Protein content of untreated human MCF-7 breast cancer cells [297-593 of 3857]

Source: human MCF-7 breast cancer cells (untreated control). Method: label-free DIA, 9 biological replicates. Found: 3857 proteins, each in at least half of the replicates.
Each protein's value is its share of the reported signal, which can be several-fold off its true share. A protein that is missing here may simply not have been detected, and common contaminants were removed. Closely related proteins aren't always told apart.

| symbol | share (%) |
| --- | --- |
| UBE2N | 0.061 |
| CAPN1 | 0.06 |
| EIF3B | 0.06 |
| HNRNPC | 0.06 |
| XRCC5 | 0.06 |
| PFN2 | 0.06 |
| RTN4 | 0.06 |
| TPT1 | 0.059 |
| BAG3 | 0.059 |
| HADHA | 0.059 |
| RPS15A | 0.059 |
| RPL36A | 0.059 |
| DHCR7 | 0.058 |
| RPS11 | 0.058 |
| RHOC | 0.058 |
| TRAP1 | 0.058 |
| FUBP1 | 0.058 |
| RNH1 | 0.058 |
| RPL10A | 0.058 |
| PCNA | 0.058 |
| SERBP1 | 0.058 |
| BLVRB | 0.058 |
| PSMB6 | 0.058 |
| TBCA | 0.057 |
| SSBP1 | 0.057 |
| PSMD3 | 0.057 |
| CRIP2 | 0.057 |
| RPL27 | 0.056 |
| GSN | 0.056 |
| UBE2D2 | 0.056 |
| OLA1 | 0.056 |
| NUTF2 | 0.056 |
| GGCT | 0.055 |
| RANBP1 | 0.055 |
| SYNCRIP | 0.055 |
| RPS27L | 0.054 |
| MARCKSL1 | 0.054 |
| RPS10 | 0.054 |
| CTNNA1 | 0.054 |
| PSMA4 | 0.053 |
| PSMB2 | 0.053 |
| PPP2R1A | 0.053 |
| EIF4H | 0.053 |
| KPNA2 | 0.053 |
| CLTB | 0.053 |
| RPS5 | 0.053 |
| PAPSS2 | 0.053 |
| EIF4B | 0.053 |
| LMAN2 | 0.053 |
| TPD52L2 | 0.052 |
| CTTN | 0.052 |
| ATP2A2 | 0.052 |
| SRSF3 | 0.052 |
| PSMA6 | 0.052 |
| SND1 | 0.051 |
| PSMA5 | 0.051 |
| PSMA1 | 0.051 |
| TXNDC17 | 0.051 |
| CYCS | 0.051 |
| CDC42 | 0.051 |
| MT-CO2 | 0.051 |
| SH3BGRL3 | 0.051 |
| ERP29 | 0.051 |
| COX7C | 0.05 |
| RPL24 | 0.05 |
| SNRPD3 | 0.05 |
| LXN | 0.05 |
| HNRNPA3 | 0.05 |
| ELOB | 0.049 |
| HADHB | 0.049 |
| GSTM5 | 0.049 |
| RPL38 | 0.049 |
| SPTBN2 | 0.049 |
| HSPA4 | 0.049 |
| SLC25A24 | 0.049 |
| PSMB4 | 0.048 |
| FUS | 0.048 |
| PSMB1 | 0.048 |
| RPL5 | 0.048 |
| HSPH1 | 0.048 |
| RPL32 | 0.048 |
| ETFB | 0.048 |
| PREX1 | 0.048 |
| ETFA | 0.048 |
| TCP1 | 0.047 |
| CAPZB | 0.047 |
| CAPNS1 | 0.047 |
| BANF1 | 0.047 |
| PRDX3 | 0.047 |
| GNB2 | 0.047 |
| LGALS1 | 0.047 |
| DCTPP1 | 0.047 |
| SAR1A | 0.047 |
| S100A16 | 0.047 |
| CACYBP | 0.046 |
| RUVBL1 | 0.046 |
| ARF5 | 0.046 |
| RABL3 | 0.046 |
| AP1B1 | 0.046 |
| APEX1 | 0.046 |
| VAPB | 0.046 |
| KARS1 | 0.046 |
| LASP1 | 0.045 |
| DHCR24 | 0.045 |
| DSTN | 0.045 |
| RUVBL2 | 0.045 |
| JPT1 | 0.045 |
| RAP1B | 0.044 |
| PSMB7 | 0.044 |
| ENSA | 0.044 |
| YWHAH | 0.044 |
| LAP3 | 0.044 |
| MYL12B/MYL12A | 0.043 |
| PSMC2 | 0.043 |
| PSMB3 | 0.043 |
| SFN | 0.043 |
| DLD | 0.043 |
| USP5 | 0.043 |
| UFM1 | 0.043 |
| PTMS | 0.042 |
| IDH1 | 0.042 |
| CD9 | 0.042 |
| DDX3X | 0.042 |
| PPP3CA | 0.042 |
| TMEM109 | 0.042 |
| HMGB3 | 0.042 |
| EPRS1 | 0.042 |
| H1-3 | 0.042 |
| HMGN1 | 0.042 |
| ACTR3 | 0.042 |
| STMN1 | 0.042 |
| IMPDH2 | 0.042 |
| CPNE3 | 0.042 |
| NPEPPS | 0.042 |
| ANXA7 | 0.042 |
| GMPS | 0.042 |
| H1-0 | 0.041 |
| SRP9 | 0.041 |
| EIF4G1 | 0.041 |
| RBBP4 | 0.041 |
| TOMM22 | 0.041 |
| SKP1 | 0.041 |
| ISOC1 | 0.04 |
| SHMT2 | 0.04 |
| HNRNPF | 0.04 |
| RPL26 | 0.04 |
| PSMA3 | 0.04 |
| SNRPD2 | 0.04 |
| MATR3 | 0.04 |
| LAMP1 | 0.04 |
| WDR1 | 0.04 |
| HMGB2 | 0.04 |
| RARS1 | 0.04 |
| SF3B3 | 0.04 |
| CDC37 | 0.04 |
| RPS27 | 0.04 |
| NDUFA4 | 0.04 |
| CD63 | 0.04 |
| STAT1 | 0.04 |
| DYNC1H1 | 0.039 |
| COPZ1 | 0.039 |
| DPP3 | 0.039 |
| SEC22B | 0.039 |
| ANXA4 | 0.039 |
| CORO1B | 0.039 |
| WARS1 | 0.039 |
| CMBL | 0.039 |
| PTBP1 | 0.039 |
| FKBP3 | 0.039 |
| GARS1 | 0.038 |
| RAB1B | 0.038 |
| COX6B1 | 0.038 |
| ERG28 | 0.038 |
| SLC1A5 | 0.038 |
| ATP5F1E/ATP5F1EP2 | 0.038 |
| FDPS | 0.038 |
| KHDRBS1 | 0.038 |
| ANXA3 | 0.038 |
| DHX15 | 0.038 |
| GPD2 | 0.038 |
| SERPINH1 | 0.038 |
| PPP1CA | 0.038 |
| JPT2 | 0.038 |
| PAK2 | 0.038 |
| PRMT1 | 0.037 |
| NASP | 0.037 |
| PKIB | 0.037 |
| TMED9 | 0.037 |
| UQCRC2 | 0.037 |
| ATP5ME | 0.037 |
| DLST | 0.037 |
| RAB21 | 0.037 |
| PPM1G | 0.036 |
| SPR | 0.036 |
| RAB5B | 0.036 |
| CSRP1 | 0.036 |
| ADH5 | 0.036 |
| DDX39A | 0.036 |
| GOT2 | 0.036 |
| TRMT112 | 0.036 |
| SEC61B | 0.036 |
| PSMC3 | 0.036 |
| UBE2L3 | 0.036 |
| COX6C | 0.035 |
| ST13 | 0.035 |
| DDT | 0.035 |
| EIF4A3 | 0.035 |
| TXNDC5 | 0.035 |
| PSMD6 | 0.035 |
| GLUD1 | 0.035 |
| RPL21 | 0.035 |
| MCM2 | 0.035 |
| PSMC6 | 0.035 |
| RPS24 | 0.035 |
| EPCAM | 0.035 |
| SNRPD1 | 0.035 |
| PYCARD | 0.035 |
| SRSF6 | 0.035 |
| CNN3 | 0.035 |
| NAP1L1 | 0.035 |
| EIF3I | 0.034 |
| HSD17B4 | 0.034 |
| NAMPT | 0.034 |
| HNRNPD | 0.034 |
| COPA | 0.034 |
| SARS1 | 0.034 |
| DDOST | 0.034 |
| SPTAN1 | 0.034 |
| SLC25A1 | 0.034 |
| ILF3 | 0.034 |
| DAD1 | 0.034 |
| KHSRP | 0.034 |
| BZW1 | 0.033 |
| HNRNPL | 0.033 |
| PSMC5 | 0.033 |
| RAB18 | 0.033 |
| ESYT1 | 0.033 |
| PSMD2 | 0.033 |
| MYH14 | 0.033 |
| SCD | 0.033 |
| CLIC3 | 0.033 |
| SCIN | 0.033 |
| GYG1 | 0.033 |
| EIF2S3 | 0.033 |
| GSPT1 | 0.033 |
| VCL | 0.033 |
| CNDP2 | 0.033 |
| CAPZA1 | 0.033 |
| CD47 | 0.032 |
| TPD52 | 0.032 |
| SAR1B | 0.032 |
| COPB2 | 0.032 |
| ARF4 | 0.032 |
| NUDT5 | 0.032 |
| DARS1 | 0.032 |
| TMX1 | 0.032 |
| PDCD6IP | 0.032 |
| DUT | 0.032 |
| HARS1 | 0.032 |
| EIF3A | 0.032 |
| H2AZ1/H2AZ2 | 0.032 |
| MAP4 | 0.032 |
| APMAP | 0.032 |
| YBX3 | 0.031 |
| SNRPF | 0.031 |
| TARS1 | 0.031 |
| PYGB | 0.031 |
| IMMT | 0.031 |
| RPS23 | 0.031 |
| CSDE1 | 0.031 |
| PUF60 | 0.031 |
| DYNLL1 | 0.031 |
| PCMT1 | 0.031 |
| EIF3C | 0.031 |
| CAD | 0.031 |
| ATP5PD | 0.031 |
| CLDN3 | 0.031 |
| DDX21 | 0.031 |
| PPP1CB | 0.031 |
| CDH1 | 0.031 |
| HNRNPA0 | 0.031 |
| MYOF | 0.031 |
| RCC1 | 0.031 |
| KDELR1/KDELR2 | 0.031 |
| ASS1 | 0.03 |
| NMD3 | 0.03 |
| MCM3 | 0.03 |
| MCM6 | 0.03 |
| GDI1 | 0.03 |
| HM13 | 0.03 |
| SFXN1 | 0.03 |
| MRPL12 | 0.03 |
| BOLA2 | 0.03 |
| PSMD13 | 0.03 |
| PRIM1 | 0.03 |
| TFG | 0.03 |
| LGALS3BP | 0.03 |